Trafficking protein particle complex subunit 11 (B3KU05), Homo sapiens

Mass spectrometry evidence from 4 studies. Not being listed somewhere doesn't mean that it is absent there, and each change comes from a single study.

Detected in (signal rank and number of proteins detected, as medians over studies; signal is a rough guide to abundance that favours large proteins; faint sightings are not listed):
blood platelets — rank 1500 of 4100 (1 study)
craniopharyngioma — rank 2700 of 5300 (1 study)
coronary artery smooth muscle cells — rank 2800 of 4000 (1 study)
T24 cells — rank 3500 of 5700 (1 study)